Homo sapiens JUP, Junction plakoglobin (entries 1 to 280 of 1122)

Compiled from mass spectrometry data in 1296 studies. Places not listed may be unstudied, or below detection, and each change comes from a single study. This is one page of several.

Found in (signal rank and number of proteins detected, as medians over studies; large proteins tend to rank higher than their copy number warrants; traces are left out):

organotypic epidermis	#15 of 6700 (1 study)
tubulointerstitium	#7 of 1300 (1 study)
alveoli	#11 of 1400 (1 study)
small airway	#21 of 2600 (1 study)
epithelium overlying fibroblastic foci	#25 of 2500 (1 study)
honeycomb cyst airway	#33 of 3500 (1 study)
epidermis of skin equivalent	#35 of 3700 (1 study)
epidermis	#24 of 1400 (6 studies, 12 to 29)
skin organoid epidermis	#60 of 7100 (1 study)
cervix	#16 of 460 (1 study)
esophageal epithelium	#45 of 2500 (1 study)
hair shaft	#19 of 440 (3 studies, 15 to 38)
OE19 cells	#55 of 3200 (1 study)
N/TERT-1 keratinocytes	#83 of 6900 (1 study)
endometrial organoids	#33 of 1100 (1 study)
esophagus	#54 of 2800 (6 studies, 12 to 170)
stratum corneum	#64 of 3500 (1 study)
bronchial epithelial cells (Homo sapiens with Severe acute respiratory syndrome coronavirus 2)	#83 of 5400 (1 study)
LS1034 cells	#100 of 7900 (1 study)
bronchial epithelial cells (Homo sapiens with Severe acute respiratory syndrome-related coronavirus)	#86 of 5400 (1 study)
KYSE-270 cells	#110 of 8300 (1 study)
exocrine pancreas parenchyma	#61 of 2500 (1 study)
VM-Cub-1 cells	#63 of 2400 (1 study)
skin epidermis	#20 of 240 (1 study)
enteroids	#100 of 6300 (1 study)
gingiva	#51 of 1400 (1 study)
epidermal keratinocytes	#76 of 2900 (3 studies, 20 to 330)
skin	#62 of 1800 (16 studies, middle half 38 to 100)
pancreatic stroma	#67 of 2000 (1 study)
MKN45 cells	#77 of 2400 (1 study)
fingerprint skin	#12 of 57 (1 study)
head and neck squamous cell carcinoma tumor	#160 of 9200 (1 study)
SCaBER cells	#120 of 5400 (1 study)
BxPC-3 cells	#98 of 3300 (3 studies, 97 to 270)
OE33 cells	#110 of 4600 (2 studies, 36 to 190)
craniopharyngioma	#100 of 3600 (1 study)
colon goblet cells	#150 of 6800 (1 study)
intestinal epithelial cell monolayers	#140 of 5500 (1 study)
transplanted colon organoids	#130 of 4700 (1 study)
maternal-fetal contact region	#67 of 1200 (1 study)
GP2d cells	#160 of 6200 (1 study)
arterial media	#55 of 670 (1 study)
jejunal enteroids	#180 of 6700 (1 study)
bronchial epithelial cells	#130 of 3700 (3 studies, 110 to 350)
HaCaT cells	#100 of 2100 (9 studies, middle half 91 to 220)
amnion	#100 of 2100 (1 study)
Calu-3 cells (Homo sapiens with Severe acute respiratory syndrome coronavirus 2)	#190 of 7400 (4 studies, 96 to 360)
placenta barrier model	#190 of 7000 (1 study)
tumor	#180 of 6200 (1 study)
oral squamous cell carcinoma	#160 of 4600 (1 study)
Calu-3 cells	#210 of 7400 (2 studies, 59 to 360)
SU.86.86 cells	#220 of 7900 (1 study)
glomerulus	#100 of 1600 (6 studies, 25 to 200)
pancreatic tumor epithelium	#150 of 3200 (1 study)
epiretinal membrane	#91 of 1200 (1 study)
uterine fluid	#130 of 2400 (1 study)
HBLAK cells	#140 of 2400 (1 study)
gastric tumor stroma	#110 of 1500 (1 study)
skin tumor	#230 of 6500 (1 study)
gastric cancer cell lines	#250 of 7500 (1 study)
gastric tumor tissue	#120 of 1500 (1 study)
NCI-H1568 cells	#260 of 7200 (1 study)
ABC-1 cells	#180 of 3300 (1 study)
A549-hACE2 cells	#260 of 6700 (1 study)
intestinal organoid monolayers (Homo sapiens with microbial community)	#250 of 6300 (1 study)
ovarian carcinoma	#210 of 4400 (1 study)
oral squamous cell carcinoma tissue	#130 of 1700 (1 study)
NCI-H292 cells	#140 of 2000 (1 study)
small intestine epithelium	#96 of 890 (1 study)
prostate cancer cells	#220 of 4500 (4 studies, 160 to 930)
inner foreskin	#79 of 580 (1 study)
NCM460 cells	#120 of 1300 (1 study)
outer foreskin	#81 of 600 (1 study)
trophoblast stem cells	#240 of 5200 (2 studies, 78 to 400)
colorectal cancer organoids	#230 of 4600 (4 studies, 200 to 480)
Caco-2 cells (Homo sapiens with Severe acute respiratory syndrome coronavirus 2)	#240 of 5100 (4 studies, 140 to 350)
iPSC-derived cardioids	#230 of 4600 (1 study)
Panc 10.05 cells	#250 of 5500 (1 study)
luminal progenitor cells	#260 of 5800 (1 study)
Caco-2 cells	#230 of 4500 (7 studies, 92 to 1600)
MKN cells	#170 of 2200 (1 study)
A549-hACE2 cells (Homo sapiens with Severe acute respiratory syndrome coronavirus 2)	#300 of 6700 (1 study)
LS180 cells	#380 of 11000 (1 study)
breast lobules	#110 of 900 (1 study)
skin dermal-epidermal junction	#110 of 920 (1 study)
SW1710 cells	#190 of 2500 (1 study)
iPSC-derived cardiac cells	#320 of 6800 (1 study)
internal thoracic artery endothelial cells	#210 of 3000 (1 study)
urothelial tumoroids	#240 of 3800 (1 study)
heart left ventricle	#250 of 4000 (4 studies, 160 to 440)
nasal epithelium ALI culture	#260 of 4300 (1 study)
jejunal mucosa	#320 of 6400 (1 study)
PL45 cells	#200 of 2500 (1 study)
ovarian tumor	#340 of 7300 (3 studies, 300 to 970)
liver sinusoidal endothelial cells	#340 of 6800 (1 study)
placental villi	#230 of 3200 (1 study)
patient-derived tumoroids	#330 of 6600 (1 study)
pancreatic duct-like organoids	#300 of 5200 (2 studies, 110 to 480)
MCF7 and T47D cells	#360 of 7400 (1 study)
HPAF-II cells	#260 of 3800 (2 studies, 250 to 260)
urothelial tumor cells	#260 of 3700 (1 study)
KM12 cells	#310 of 5500 (2 studies, 280 to 350)
placental villi (Homo sapiens with Zika virus)	#240 of 3200 (1 study)
ileal surface epithelium	#140 of 1100 (1 study)
fibroblastic foci	#190 of 2000 (2 studies, 120 to 270)
bile duct	#300 of 4600 (1 study)
HT-29 cells	#370 of 7100 (6 studies, 160 to 1200)
RERF-LC-KJ cells	#260 of 3300 (1 study)
gingival crevicular fluid (Homo sapiens with microbial community)	#220 of 2500 (1 study)
OECM-1 cells	#370 of 6700 (1 study)
nasal epithelium ALI culture (Homo sapiens with Severe acute respiratory syndrome coronavirus 2)	#300 of 4300 (1 study)
pancreatic ductal adenocarcinoma cells	#170 of 1400 (1 study)
LM3 cells	#330 of 5300 (1 study)
NUGC-4 cells	#220 of 2300 (1 study)
jejunal enterocytes	#360 of 6200 (1 study)
left ventricle	#330 of 5000 (5 studies, 200 to 490)
hESC-derived organoids	#390 of 7200 (1 study)
lymph	#74 of 250 (1 study)
HBEC3-KT cells	#320 of 4600 (1 study)
Capan-2 cells	#230 of 2400 (3 studies, 190 to 310)
ileum	#280 of 3500 (1 study)
SCC-25 cells	#270 of 3300 (1 study)
SW1990 cells	#400 of 7000 (1 study)
colon mucosa	#300 of 3700 (4 studies, 220 to 360)
CFPAC-1 cells	#230 of 2200 (2 studies, 160 to 290)
SNU-C5 cells (Homo sapiens with Escherichia coli)	#470 of 9100 (1 study)
kidney tubular epithelial cells	#470 of 9200 (1 study)
kidney tubulointerstitium	#400 of 6800 (1 study)
embryo	#170 of 1200 (1 study)
DLD-1 cells	#310 of 3800 (9 studies, middle half 270 to 590)
HCCLM3 cells	#380 of 5800 (1 study)
OVCAR-3 cells	#430 of 7300 (3 studies, 410 to 1000)
H292 cells	#210 of 1700 (1 study)
SW48 cells	#300 of 3400 (1 study)
interventricular septum	#380 of 5400 (1 study)
low-grade serous ovarian cancer cells	#310 of 3400 (1 study)
A431/CCKBR cells	#320 of 3500 (1 study)
A431 cells	#420 of 6200 (4 studies, 290 to 590)
exhaled breath condensate	#90 of 270 (1 study)
air-liquid interface bronchial epithelial cultures (Homo sapiens with Rhinovirus C)	#240 of 1900 (1 study)
lens capsule	#150 of 680 (2 studies, 78 to 210)
MCF10A cells	#330 of 3400 (11 studies, middle half 230 to 430)
myocardium	#300 of 2800 (1 study)
low-grade serous ovarian carcinoma cell lines	#420 of 5500 (1 study)
MDA-MB-468 cells	#420 of 5600 (5 studies, 330 to 920)
SW1463 cells	#530 of 8600 (1 study)
A549 cells (Homo sapiens with Simian adenovirus Y25 with Severe acute respiratory syndrome coronavirus 2)	#460 of 6400 (1 study)
SNU-C5 cells	#520 of 8000 (1 study)
prostate tumor xenograft	#230 of 1500 (1 study)
left atrium	#430 of 5300 (1 study)
A549 cells (Homo sapiens with Human adenovirus C serotype 5)	#440 of 5600 (1 study)
induced hepatocytes	#460 of 5900 (1 study)
proximal tubular epithelial cells	#480 of 6400 (1 study)
tonsil	#430 of 5000 (1 study)
Purkinje cells	#350 of 3400 (1 study)
hepatocyte-like cells	#350 of 3300 (1 study)
valve interstitial cells	#530 of 7600 (1 study)
BPH1 cells	#240 of 1600 (1 study)
hepatic stellate cells	#500 of 6400 (1 study)
prostate cancer organoids	#520 of 7100 (1 study)
ARPE-19 cells	#510 of 6600 (2 studies, 260 to 750)
TT cells	#560 of 8100 (1 study)
sputum	#300 of 2200 (2 studies, 58 to 540)
right atrium	#470 of 5200 (2 studies, 390 to 540)
JSQ-3 cells	#370 of 3300 (1 study)
melanoma	#560 of 7300 (3 studies, 210 to 3800)
colon organoids	#380 of 3300 (3 studies, 260 to 420)
SCC61 cells	#380 of 3300 (1 study)
dermis	#330 of 2500 (2 studies, 190 to 470)
iPSC-derived cardiomyocytes	#450 of 4600 (8 studies, middle half 240 to 780)
keratinocytes	#420 of 4100 (6 studies, 35 to 840)
kidney cortex	#370 of 3100 (3 studies, 290 to 810)
HGEK-16 gingival keratinocytes (Homo sapiens with Aggregatibacter aphrophilus with Aggregatibacter actinomycetemcomitans)	#380 of 3300 (1 study)
dental plaque (microbial community with Homo sapiens)	#330 of 2500 (1 study)
NUGC cells	#320 of 2200 (1 study)
left ventricle myocardium	#350 of 2700 (3 studies, 330 to 430)
buccal epithelial cells	#140 of 440 (1 study)
limbal epithelial stem cells	#440 of 4100 (1 study)
colon	#450 of 4300 (9 studies, middle half 260 to 520)
saliva (microbial community with Homo sapiens)	#240 of 1200 (2 studies, 180 to 300)
H441 cells	#600 of 7600 (3 studies, 200 to 650)
LNCaP cells	#490 of 5000 (8 studies, middle half 300 to 610)
AsPC-1 cells	#440 of 4000 (3 studies, 290 to 470)
cardiac organoids	#510 of 5200 (2 studies, 390 to 630)
distal colon	#280 of 1600 (1 study)
T47D cells	#460 of 4300 (8 studies, middle half 240 to 960)
SCC13 cells	#470 of 4400 (1 study)
EGI-1 cells	#540 of 5800 (1 study)
liver metastasis	#600 of 7000 (1 study)
proximal colon	#280 of 1600 (1 study)
LS174T cells	#490 of 4700 (2 studies, 230 to 750)
endothelial cells	#470 of 4300 (1 study)
HPDE cells	#360 of 2500 (1 study)
liver spheroids	#440 of 3700 (2 studies, 250 to 630)
HCT116 cells	#520 of 5100 (32 studies, middle half 370 to 730)
saliva	#180 of 600 (6 studies, 50 to 430)
pancreatic tumor	#530 of 5100 (4 studies, 390 to 710)
HGEK-16 gingival keratinocytes	#410 of 3100 (1 study)
HPAC cells	#360 of 2400 (3 studies, 350 to 430)
cultured breast cell line	#630 of 6900 (1 study)
ventricular zone	#380 of 2600 (1 study)
HGEK-16 gingival keratinocytes (Homo sapiens with Aggregatibacter aphrophilus)	#440 of 3300 (1 study)
PEO1 cells	#610 of 6300 (1 study)
Hep3B2.1-7 cells	#620 of 6600 (1 study)
terminal ileum	#300 of 1500 (1 study)
BT-474 cells	#600 of 5800 (4 studies, 150 to 1300)
mature scar	#300 of 1400 (1 study)
HGEK-16 gingival keratinocytes (Homo sapiens with Aggregatibacter actinomycetemcomitans)	#460 of 3300 (1 study)
heart	#390 of 2400 (6 studies, 110 to 440)
lens	#250 of 980 (1 study)
HSC-6 cells	#450 of 3200 (1 study)
stem cell-derived cardiomyocyte aggregates	#500 of 4000 (1 study)
embryoid bodies	#680 of 7200 (1 study)
hepatic progenitor cells	#470 of 3400 (1 study)
type 1 skeletal muscle fibers	#350 of 1900 (1 study)
dermal lymphatic endothelial cells	#560 of 4600 (1 study)
anterior lens capsule	#610 of 5500 (1 study)
ascending colon	#390 of 2300 (1 study)
aqueous humor	#230 of 780 (5 studies, 140 to 600)
colorectal tumor	#530 of 4000 (5 studies, 300 to 1000)
glomeruli	#290 of 1200 (4 studies, 84 to 1000)
SQ20B cells	#470 of 3200 (1 study)
iPSC-derived endothelial cells	#680 of 6700 (1 study)
chorionic villi	#280 of 1100 (2 studies, 190 to 370)
embryonic stem cells	#710 of 7100 (6 studies, 330 to 1500)
HFFF-TERT fibroblasts (Homo sapiens with Human betaherpesvirus 5)	#660 of 6200 (1 study)
SUIT-2.028 cells	#360 of 1700 (1 study)
pancreatic tumor stroma	#380 of 1900 (1 study)
A549 cells	#680 of 6200 (32 studies, middle half 530 to 1100)
SKOV3-IP1 cells	#690 of 6300 (1 study)
A549 cells (Homo sapiens with Severe acute respiratory syndrome coronavirus 2)	#560 of 4100 (4 studies, 480 to 700)
ACH-3P cells	#450 of 2600 (1 study)
A549 cells (Homo sapiens with Influenza B virus)	#640 of 5300 (1 study)
BeWo b30 cells	#560 of 4000 (1 study)
293T cells (Homo sapiens with Severe acute respiratory syndrome coronavirus 2)	#770 of 7600 (1 study)
urine	#280 of 970 (5 studies, 68 to 700)
inner annulus fibrosus	#280 of 970 (1 study)
mammary gland	#280 of 950 (1 study)
SiHa cells (Homo sapiens with Human papillomavirus type 16)	#560 of 3900 (1 study)
3D intestinal model (Homo sapiens with Entamoeba histolytica)	#320 of 1200 (1 study)
right atrial appendage	#580 of 3900 (1 study)
iris	#480 of 2800 (1 study)
skeletal muscle fibers	#410 of 2000 (7 studies, 66 to 680)
Ishikawa cells	#690 of 5400 (2 studies, 660 to 730)
right ventricle myocardium	#490 of 2600 (1 study)
breast cell lines	#460 of 2300 (1 study)
LNCaP AI cells	#780 of 6700 (1 study)
N/TERT keratinocytes	#660 of 4700 (1 study)
mammary epithelial and breast cancer cell lines	#640 of 4300 (1 study)
colorectal adenoma	#710 of 5200 (2 studies, 340 to 1100)
breast tumor	#600 of 3700 (8 studies, middle half 270 to 640)
temporal cortex	#720 of 5300 (1 study)
sweat	#300 of 920 (2 studies)
naive pluripotent stem cells	#650 of 4300 (1 study)
B cells	#500 of 2400 (2 studies, 180 to 820)
iPSC-derived myoblasts	#770 of 5700 (1 study)
pancreatic islets	#700 of 4700 (3 studies, 210 to 1100)
endothelial colony forming cells	#930 of 8300 (1 study)
cardiac microtissue	#590 of 3300 (1 study)
astrocytes (Homo sapiens with Human immunodeficiency virus 1 with Severe acute respiratory syndrome coronavirus 2)	#770 of 5600 (1 study)
KM12L4a cells	#770 of 5600 (1 study)
3D intestinal model	#340 of 1100 (1 study)
dermal interstitial fluid	#370 of 1300 (1 study)
H460 cells	#570 of 3000 (1 study)
lung tumor	#720 of 4700 (5 studies, 410 to 2200)
exocrine pancreas	#790 of 5800 (2 studies, 420 to 1200)
MCF-7 cells	#680 of 4200 (35 studies, middle half 510 to 1000)
cardiac endothelial cells	#960 of 8400 (1 study)
blood outgrowth endothelial cells	#960 of 8300 (1 study)
lung alveoli	#440 of 1700 (1 study)
pancreatic cancer cell lines	#630 of 3500 (1 study)
prostate	#540 of 2500 (3 studies, 360 to 1000)
H9 embryonic stem cells	#730 of 4600 (1 study)
Huh7 cells (Homo sapiens with Severe acute respiratory syndrome coronavirus 2)	#830 of 5900 (2 studies, 690 to 980)
H4 neuroglioma cells	#640 of 3500 (1 study)
mesangial cells	#900 of 6800 (1 study)
exhaled breath condensate (Homo sapiens with Mycobacterium tuberculosis)	#170 of 240 (1 study)
A549 cells (Homo sapiens with Influenza A virus)	#920 of 7100 (4 studies, 490 to 1300)
RCC4 cells	#880 of 6300 (1 study)
gastric tumor tissue immune cells	#440 of 1600 (1 study)